# SRP72 (Signal recognition particle subunit SRP72) in Homo sapiens [O76094] (entries 1 to 255 of 1021)

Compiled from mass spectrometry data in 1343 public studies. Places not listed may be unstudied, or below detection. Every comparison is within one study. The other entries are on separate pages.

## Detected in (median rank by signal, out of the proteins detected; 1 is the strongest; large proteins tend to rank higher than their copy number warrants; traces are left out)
- hematopoietic stem cells — no. 47 of 3500 (1 study)
- imBMEP-A cells — no. 48 of 3500 (1 study)
- head and neck squamous cell carcinoma tumor — no. 130 of 9200 (1 study)
- cultured breast cell line — no. 200 of 6900 (1 study)
- pancreatic stroma — no. 220 of 5300 (1 study)
- cytotrophoblast progenitor cells — no. 160 of 2900 (1 study)
- embryoid bodies — no. 260 of 7200 (1 study)
- osteosarcoma cells — no. 290 of 7100 (1 study)
- PNT1A cells — no. 250 of 5300 (1 study)
- LM2 cells — no. 300 of 7400 (1 study)
- MDA-MB-231-LM2 cells — no. 260 of 5600 (1 study)
- A549-hACE2 cells (Homo sapiens with Severe acute respiratory syndrome coronavirus 2) — no. 300 of 6700 (1 study)
- SNU-C5 cells (Homo sapiens with Escherichia coli) — no. 350 of 9100 (1 study)
- urothelial cells (Homo sapiens with BK polyomavirus) — no. 330 of 7500 (1 study)
- SNU-C5 cells — no. 340 of 8000 (1 study)
- A549-hACE2 cells — no. 310 of 6700 (1 study)
- urothelial cells — no. 340 of 7500 (1 study)
- TIG-3 cells — no. 320 of 6700 (1 study)
- jejunal mucosa — no. 330 of 6400 (1 study)
- C3A cells — no. 250 of 3400 (1 study)
- giant cell tumor of bone cells — no. 360 of 7000 (1 study)
- stem cell-derived cerebral organoids — no. 340 of 5600 (1 study)
- T-REx-293 cells — no. 380 of 7100 (2 studies, 360 to 410)
- mammary xenograft tumor (Homo sapiens with Mus musculus) — no. 420 of 8100 (1 study)
- NCI-H929 cells — no. 440 of 8500 (1 study)
- NCI-H1568 cells — no. 400 of 7200 (1 study)
- C1R cells — no. 230 of 2200 (1 study)
- THP-1 macrophages (Homo sapiens with Vaccinia virus) — no. 420 of 7200 (1 study)
- HFFF2 cells (Homo sapiens with Human betaherpesvirus 5) — no. 420 of 6800 (1 study)
- SK-N-SH cells (Homo sapiens with Severe acute respiratory syndrome coronavirus 2) — no. 350 of 4600 (1 study)
- ABC-1 cells — no. 290 of 3300 (1 study)
- A549 cells (Homo sapiens with Simian adenovirus Y25 with Severe acute respiratory syndrome coronavirus 2) — no. 410 of 6400 (1 study)
- 1321N1 cells — no. 530 of 11000 (1 study)
- SK-HEP-1 cells — no. 310 of 3600 (1 study)
- NALM-6 cells — no. 460 of 8100 (1 study)
- fibroblasts (Homo sapiens with human cytomegalovirus) — no. 420 of 6600 (1 study)
- MCF7 and T47D cells — no. 450 of 7400 (1 study)
- osteoblasts — no. 440 of 7100 (1 study)
- MRC-5 cells — no. 360 of 4700 (2 studies, 250 to 470)
- 293T cells (Homo sapiens with Severe acute respiratory syndrome coronavirus 2) — no. 460 of 7600 (1 study)
- SNU-423 cells — no. 430 of 6600 (1 study)
- Ewing sarcoma cells — no. 460 of 7300 (1 study)
- SCC13 cells — no. 360 of 4400 (1 study)
- pancreatic islets — no. 370 of 4700 (3 studies, 370 to 1500)
- MRC-5 cells (Homo sapiens with Simian adenovirus Y25 with Severe acute respiratory syndrome coronavirus 2) — no. 430 of 5900 (1 study)
- HFFF2 cells — no. 460 of 6700 (1 study)
- iPSC-derived cardioids — no. 380 of 4600 (1 study)
- GSC456 glioblastoma stem cells — no. 480 of 7000 (1 study)
- Huh7 cells (Homo sapiens with MERS coronavirus) — no. 480 of 6900 (1 study)
- RERF-LC-KJ cells — no. 330 of 3300 (1 study)
- MEL202 R625G-DEG cells — no. 520 of 7900 (1 study)
- LS1034 cells — no. 540 of 7900 (1 study)
- pericytes — no. 490 of 6500 (1 study)
- iPSC-derived neuronal cells — no. 540 of 7600 (1 study)
- 1BR3-hTERT cells — no. 530 of 7400 (1 study)
- Huh7 cells (Homo sapiens with Severe acute respiratory syndrome coronavirus 2) — no. 480 of 5900 (2 studies, 400 to 560)
- kidney tubular epithelial cells — no. 610 of 9200 (1 study)
- D283 Med cells — no. 620 of 9600 (1 study)
- LS180 cells — no. 660 of 11000 (1 study)
- thymus — no. 360 of 3100 (1 study)
- dermal lymphatic endothelial cells — no. 440 of 4600 (1 study)
- KM12L4a cells — no. 490 of 5600 (1 study)
- KBM-7 cells — no. 570 of 7500 (1 study)
- HFFF-TERT fibroblasts — no. 550 of 6900 (2 studies, 490 to 600)
- A549 cells (Homo sapiens with Human adenovirus C serotype 5) — no. 500 of 5600 (1 study)
- HFFF-TERT fibroblasts (Homo sapiens with Human betaherpesvirus 5) — no. 560 of 7000 (2 studies, 400 to 710)
- cervical squamous cell carcinoma cells — no. 530 of 6300 (1 study)
- GP2d cells — no. 530 of 6200 (1 study)
- cancer cell lines — no. 560 of 6900 (2 studies, 390 to 740)
- HLE-B3 cells — no. 460 of 4600 (1 study)
- HFFF-TERT fibroblasts (Homo sapiens with Vaccinia virus) — no. 570 of 6900 (2 studies, 500 to 630)
- lymphoblastoid cells — no. 410 of 3600 (2 studies, 380 to 440)
- renal proximal tubular epithelial cells — no. 600 of 7500 (1 study)
- RC-K8 cells — no. 610 of 7800 (1 study)
- fibroblasts (Homo sapiens with Murine respirovirus) — no. 590 of 7300 (1 study)
- MOLT-4 cells — no. 530 of 5600 (2 studies, 430 to 630)
- Hep3B2.1-7 cells — no. 570 of 6600 (1 study)
- SW1990 cells — no. 600 of 7000 (1 study)
- PSN1 cells — no. 680 of 8900 (1 study)
- renal proximal tubular epithelial cells (Homo sapiens with BK polyomavirus) — no. 620 of 7500 (1 study)
- iPSC-derived neural cells — no. 660 of 8300 (1 study)
- LNCaP AI cells — no. 590 of 6700 (1 study)
- SCaBER cells — no. 530 of 5400 (1 study)
- HaCaT cells (Homo sapiens with Human alphaherpesvirus 1) — no. 560 of 5800 (1 study)
- HFFF-TERT fibroblasts (Homo sapiens with human cytomegalovirus) — no. 560 of 5800 (1 study)
- pleura — no. 550 of 5500 (1 study)
- NB1 cells — no. 680 of 8300 (2 studies, 390 to 960)
- skeletal muscle organoids — no. 220 of 920 (1 study)
- jejunal enterocytes — no. 590 of 6200 (1 study)
- SUM159PT cells — no. 560 of 5600 (5 studies, 250 to 1000)
- U1 cells (Homo sapiens with Human immunodeficiency virus 1) — no. 610 of 6400 (1 study)
- HK-2 cells (Homo sapiens with Severe acute respiratory syndrome coronavirus 2) — no. 500 of 4300 (1 study)
- H4 cells — no. 550 of 5100 (1 study)
- JJN-3 cells — no. 710 of 8400 (1 study)
- WM239A cells — no. 660 of 7200 (1 study)
- AC16 cells (Homo sapiens with Severe acute respiratory syndrome coronavirus 2) — no. 520 of 4400 (1 study)
- adipose-derived stem cells — no. 440 of 3100 (1 study)
- ovarian clear cell carcinoma cells — no. 620 of 6100 (1 study)
- retinal pigment epithelium — no. 680 of 7100 (1 study)
- pancreatic neuroendocrine neoplasm — no. 670 of 7000 (1 study)
- ERα-CALUX cells — no. 550 of 4700 (1 study)
- SaOS-2 cells — no. 590 of 5400 (2 studies, 580 to 600)
- low-grade serous ovarian carcinoma cell lines — no. 600 of 5500 (1 study)
- endothelial cells — no. 530 of 4300 (1 study)
- iPSC-derived astrocytes (Homo sapiens with JC polyomavirus) — no. 710 of 7600 (1 study)
- Tig120 fibroblasts — no. 480 of 3500 (1 study)
- luminal progenitor cells — no. 630 of 5800 (1 study)
- SK-N-BE(2) cells — no. 660 of 6600 (2 studies, 600 to 730)
- cultured cancer cells — no. 750 of 8300 (1 study)
- bone marrow mesenchymal stem cells — no. 620 of 5500 (2 studies, 350 to 890)
- iPS cells — no. 480 of 3400 (5 studies, 380 to 1100)
- Ishikawa cells — no. 690 of 6800 (1 study)
- bone marrow-derived mesenchymal stromal cells — no. 210 of 650 (1 study)
- iPSC-derived retinal pigment epithelium — no. 730 of 7600 (1 study)
- BT-549 cells — no. 650 of 5900 (4 studies, 500 to 2400)
- pancreas — no. 500 of 3600 (6 studies, 260 to 2500)
- enteroids — no. 670 of 6300 (1 study)
- MM6 cells — no. 660 of 5900 (1 study)
- JeKo-1 cells — no. 640 of 5500 (1 study)
- glioma stem cells — no. 720 of 7000 (3 studies, 630 to 1100)
- Mono-Mac-6 cells — no. 670 of 6000 (1 study)
- HFF-1 cells (Homo sapiens with Monkeypox virus) — no. 480 of 3000 (1 study)
- 143B cells — no. 590 of 4500 (1 study)
- SKOV3-IP1 cells — no. 700 of 6300 (1 study)
- Patu-T cells — no. 460 of 2800 (1 study)
- anterior lens capsule — no. 650 of 5500 (1 study)
- CD34+ bone marrow cells — no. 570 of 4100 (1 study)
- U2OS cells — no. 620 of 4800 (20 studies, middle half 440 to 840)
- Flp-In T-REx 293 cells — no. 810 of 8300 (1 study)
- VM-Cub-1 cells — no. 440 of 2400 (1 study)
- Kasumi-1 cells — no. 600 of 4500 (3 studies, 570 to 670)
- HCCLM3 cells — no. 680 of 5800 (1 study)
- UT-7 cells — no. 690 of 5900 (1 study)
- 293T cells — no. 660 of 5400 (2 studies, 480 to 840)
- SEM cells — no. 820 of 8100 (1 study)
- OCI-Ly1 cells — no. 810 of 7900 (1 study)
- pericytes (Homo sapiens with Human immunodeficiency virus 1 with Severe acute respiratory syndrome coronavirus 2) — no. 740 of 6500 (1 study)
- LGG275 astrocytoma cells — no. 660 of 5300 (1 study)
- A549-ACE2 cells — no. 690 of 5700 (3 studies, 320 to 1400)
- bone marrow plasma cells — no. 640 of 4900 (2 studies, 350 to 940)
- A1847 cells — no. 610 of 4400 (1 study)
- skeletal muscle myotubes — no. 540 of 3400 (2 studies, 470 to 600)
- MAST109 cells — no. 860 of 8700 (1 study)
- urothelial tumor cells — no. 560 of 3700 (1 study)
- brain organoids (Homo sapiens with Oropouche virus) — no. 670 of 5200 (1 study)
- PL-21 cells — no. 700 of 5700 (1 study)
- patient-derived glioblastoma cells — no. 590 of 4100 (1 study)
- THP-1 cells (Homo sapiens with Semliki Forest virus) — no. 650 of 4900 (1 study)
- Caco-2 cells (Homo sapiens with Severe acute respiratory syndrome coronavirus 2) — no. 660 of 5100 (4 studies, 370 to 910)
- lymphoma cell lines — no. 890 of 9100 (1 study)
- A549-ACE2 cells (Homo sapiens with Severe acute respiratory syndrome coronavirus 2) — no. 700 of 5700 (3 studies, 300 to 1400)
- acute myeloid leukemia cells — no. 610 of 4300 (1 study)
- TEX cells — no. 770 of 6800 (1 study)
- PC-3 cells — no. 720 of 5800 (10 studies, middle half 550 to 970)
- urothelial tumoroids — no. 590 of 3800 (1 study)
- Calu-3 cells (Homo sapiens with Severe acute respiratory syndrome coronavirus 2) — no. 830 of 7400 (4 studies, 530 to 2100)
- tumor — no. 760 of 6200 (1 study)
- CD34+ hematopoietic stem/progenitor cells — no. 810 of 7000 (1 study)
- Burkitt lymphoma tumor — no. 680 of 4900 (1 study)
- MKL-1 cells (Homo sapiens with Merkel cell polyomavirus) — no. 610 of 3900 (1 study)
- AML blasts — no. 740 of 5800 (2 studies, 640 to 840)
- internal thoracic artery endothelial cells — no. 540 of 3000 (1 study)
- double-positive cells — no. 750 of 5800 (1 study)
- CD4+CCR6+ T cells — no. 700 of 5000 (1 study)
- MDA-MB-468 cells — no. 750 of 5600 (5 studies, 300 to 1300)
- U251 cells — no. 740 of 5400 (3 studies, 220 to 1000)
- embryonic stem cells — no. 840 of 7100 (6 studies, 460 to 1400)
- Mast97 cells — no. 940 of 8700 (1 study)
- small airway — no. 520 of 2600 (1 study)
- KMS-34 cells — no. 690 of 4700 (1 study)
- U937 cells — no. 740 of 5400 (6 studies, 350 to 1400)
- OECM-1 cells — no. 830 of 6700 (1 study)
- NCH82 cells — no. 520 of 2600 (1 study)
- SK-N-BE(2) cells (Homo sapiens with Human alphaherpesvirus 3) — no. 760 of 5600 (1 study)
- prostate cancer cells — no. 860 of 7100 (3 studies, 230 to 1100)
- OKF6/TERT1 cells — no. 660 of 4100 (1 study)
- SiHa cells (Homo sapiens with Human papillomavirus type 16) — no. 640 of 3900 (1 study)
- trophectoderm-like cells — no. 960 of 8600 (1 study)
- OVCAR-8 cells — no. 800 of 6000 (3 studies, 590 to 1100)
- Panc 10.05 cells — no. 770 of 5500 (1 study)
- midbrain organoids — no. 690 of 4400 (2 studies, 630 to 740)
- mesenchymal stem cells — no. 720 of 4800 (4 studies, 400 to 1000)
- SK-N-SH cells (Homo sapiens with Japanese encephalitis virus) — no. 590 of 3200 (1 study)
- HCT116 cells — no. 750 of 5100 (34 studies, middle half 640 to 1000)
- bladder cancer cell lines — no. 730 of 4900 (1 study)
- differentiated neural progenitor cells — no. 810 of 5900 (1 study)
- A549 cells (Homo sapiens with Influenza A virus) — no. 980 of 8600 (3 studies, 860 to 1200)
- pericytes (Homo sapiens with Severe acute respiratory syndrome coronavirus 2) — no. 850 of 6500 (1 study)
- A375 cells — no. 790 of 5600 (14 studies, middle half 680 to 1200)
- BJ-5ta cells — no. 850 of 6400 (1 study)
- RD cells (Homo sapiens with Enterovirus A71) — no. 540 of 2600 (1 study)
- Ewing sarcoma xenograft tumors (Homo sapiens with Mus musculus) — no. 800 of 5600 (1 study)
- KARPAS-45 cells — no. 620 of 3400 (1 study)
- meibomian gland carcinoma cells — no. 650 of 3800 (1 study)
- lung microvascular endothelial cells — no. 720 of 4600 (1 study)
- MDA-MB-231 cells — no. 700 of 4300 (36 studies, middle half 520 to 1000)
- lentoid bodies — no. 1000 of 8700 (1 study)
- Flp-In 293 cells — no. 940 of 7700 (1 study)
- tumor pericytes — no. 800 of 5600 (1 study)
- N/TERT keratinocytes — no. 740 of 4700 (1 study)
- UM-UC-3 cells — no. 690 of 4100 (2 studies, 460 to 920)
- K562 cells — no. 830 of 5900 (24 studies, middle half 560 to 1200)
- olfactory neuroepithelial cells — no. 580 of 2900 (1 study)
- PC-3 and PC-3M cells — no. 550 of 2600 (1 study)
- SK-N-SH cells — no. 620 of 3300 (1 study)
- N/TERT-1 keratinocytes — no. 900 of 6900 (1 study)
- neurons — no. 820 of 5800 (1 study)
- A549 cells (Homo sapiens with Influenza B virus) — no. 800 of 5300 (1 study)
- 451Lu cells — no. 680 of 4000 (1 study)
- NCI-H292 cells — no. 840 of 6000 (1 study)
- intestinal epithelial cell monolayers — no. 810 of 5500 (1 study)
- QBI-293 cells — no. 910 of 7000 (1 study)
- SH-SY5Y cells — no. 920 of 7100 (16 studies, middle half 690 to 1300)
- cartilage chondrocytes — no. 610 of 3100 (1 study)
- liver sinusoidal endothelial cells — no. 900 of 6800 (1 study)
- placenta barrier model — no. 920 of 7000 (1 study)
- KG-1a cells — no. 850 of 6000 (1 study)
- PLB-985 cells — no. 850 of 5900 (1 study)
- mesangial cells — no. 910 of 6800 (1 study)
- KCNR cells — no. 1000 of 8700 (1 study)
- Merkel cell carcinoma xenograft tumor (Homo sapiens with Mus musculus) — no. 1100 of 11000 (1 study)
- RKO cells — no. 800 of 5200 (9 studies, middle half 570 to 1400)
- DKFZ-BT66 cells — no. 840 of 5700 (1 study)
- cortical organoids — no. 770 of 4900 (4 studies, 630 to 1900)
- EOL-1 cells — no. 850 of 5900 (1 study)
- pancreatic cancer cells — no. 880 of 6300 (3 studies, 720 to 1500)
- SK-N-SH cells (Homo sapiens with West Nile virus) — no. 630 of 3200 (1 study)
- SKM-1 cells — no. 860 of 6000 (1 study)
- telencephalic organoids — no. 860 of 5900 (1 study)
- THP-1 macrophages — no. 780 of 4800 (8 studies, middle half 710 to 990)
- synovial membrane — no. 930 of 7000 (1 study)
- MOLT-16 cells — no. 650 of 3400 (1 study)
- peripheral blood leukemia cells — no. 850 of 5600 (3 studies, 770 to 880)
- ME-1 cells — no. 860 of 5800 (1 study)
- ML-2 cells — no. 860 of 5800 (1 study)
- organotypic epidermis — no. 930 of 6700 (1 study)
- hTERT RPE-1 cells — no. 960 of 7100 (3 studies, 530 to 1100)
- HSB-2 cells — no. 660 of 3300 (1 study)
- A-498 cells — no. 840 of 5300 (2 studies, 640 to 1000)
- KG-1 cells — no. 890 of 6000 (1 study)
- SET-2 cells — no. 880 of 5900 (1 study)
- bone marrow leukemic blasts — no. 540 of 2200 (1 study)
- HT-1080 cells — no. 830 of 5000 (5 studies, 530 to 1400)
- SW1710 cells — no. 590 of 2500 (1 study)
- HFF-1 cells (Homo sapiens with Human betaherpesvirus 5) — no. 830 of 5100 (1 study)
- HUVEC — no. 910 of 6000 (7 studies, 600 to 2000)
- GAMG cells — no. 980 of 7000 (2 studies, 610 to 1400)
- ALL-SIL cells — no. 670 of 3300 (1 study)
- T-ALL cells — no. 810 of 4800 (2 studies, 410 to 1200)
- Ramos cells — no. 790 of 4500 (5 studies, 360 to 1200)
- DLD-1 cells — no. 730 of 3800 (9 studies, middle half 650 to 850)
- Jurkat cells — no. 880 of 5600 (19 studies, middle half 640 to 1200)
- BT-20 cells — no. 920 of 6000 (2 studies, 550 to 1300)
- iPSC-derived dopaminergic neurons — no. 1100 of 8800 (1 study)
- SU.86.86 cells — no. 1100 of 7900 (1 study)